Yersinia pestis Pyridoxine 5'-phosphate synthase (pdxJ) [Q8ZCP4]

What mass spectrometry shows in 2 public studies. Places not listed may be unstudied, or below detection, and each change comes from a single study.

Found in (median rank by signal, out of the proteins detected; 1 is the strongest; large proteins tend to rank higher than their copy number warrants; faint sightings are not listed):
* cultured cells  rank 440 of 1600 (1 study)
* flea proventriculus (Yersinia pestis with Xenopsylla cheopis)  rank 490 of 1300 (1 study)

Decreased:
* Yersinia pestis KIM10+ grown in LB broth at 21 °C to mid-exponential phase | hdfR deletion vs wild type, grown at 21 °C | 1.5x (n=5)
* Yersinia pestis KIM10+ grown in LB broth at 37 °C to mid-exponential phase | hdfR deletion vs wild type, grown at 37 °C | 1.9x (n=5)